Immunoglobulin kappa variable 1D-33 (IGKV1D-33) in Homo sapiens

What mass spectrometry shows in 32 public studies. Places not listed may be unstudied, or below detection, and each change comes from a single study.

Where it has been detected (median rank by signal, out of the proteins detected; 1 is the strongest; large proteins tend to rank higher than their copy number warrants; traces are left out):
bronchoalveolar lavage fluid (Homo sapiens with Severe acute respiratory syndrome coronavirus 2) [rank 140 of 720 (1 study)]
nasal secretions [rank 200 of 1400 (1 study)]
uterine fluid [rank 270 of 2400 (1 study)]
mural thrombus [rank 230 of 1700 (1 study)]
tear fluid [rank 320 of 3000 (3 studies, 200 to 1100)]
colon submucosa/wall [rank 340 of 3000 (1 study)]
bronchoalveolar lavage fluid [rank 260 of 910 (2 studies, 150 to 370)]
saliva [rank 240 of 770 (3 studies, 210 to 340)]
aqueous humor [rank 300 of 890 (2 studies, 250 to 360)]
blood plasma (Homo sapiens with Severe acute respiratory syndrome coronavirus 2) [rank 190 of 290 (1 study)]
mitral valve [rank 310 of 780 (1 study)]
ocular surface [rank 480 of 1600 (1 study)]
urine [rank 470 of 1500 (3 studies, 370 to 650)]
urinary bladder [rank 1100 of 4600 (1 study)]
sonicate fluid [rank 1100 of 2700 (1 study)]
mammary gland [rank 640 of 950 (1 study)]
skeletal muscle fibers [rank 1400 of 2300 (2 studies)]
oral squamous cell carcinoma [rank 2200 of 4600 (1 study)]
medulloblastoma [rank 2800 of 7200 (1 study)]
infrarenal aorta [rank 1600 of 2300 (1 study)]
white matter [rank 3200 of 6900 (1 study)]
melanoma [rank 3700 of 7300 (1 study)]
pancreatic stroma [rank 3400 of 5300 (1 study)]
liver [rank 3300 of 4900 (1 study)]

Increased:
infrarenal abdominal aorta tissue from human adults; aneurysm tissue without thrombus vs control aorta: 3.4-fold (n=5)
urine of adult people; CKD stage 3 vs healthy controls: 7.7-fold (n=6)
urine of adult people; CKD stage 5 vs healthy controls: 12-fold (n=6)
urine of adult people; CKD stage 5 vs CKD stage 1: 3.8-fold (n=9)
tissue-engineered human veins; reconditioning with whole blood vs decellularized: 6.1-fold (n=15)

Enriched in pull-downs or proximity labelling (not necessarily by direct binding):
Strep-Tactin pull-downs from pooled human blood plasma; streptolysin O pull-down vs GFP alone, undiluted plasma: 12-fold (n=3, technical repeats)
Strep-Tactin pull-downs from pooled human blood plasma; C5a peptidase pull-down vs GFP alone, undiluted plasma: 12-fold (n=3, technical repeats)
Strep-Tactin pull-downs from pooled human blood plasma; streptolysin O pull-down vs GFP alone, plasma diluted to 50%: 8.1-fold (n=3, technical repeats)
Strep-Tactin pull-downs from pooled human blood plasma; C5a peptidase pull-down vs GFP alone, plasma diluted to 50%: 10-fold (n=3, technical repeats)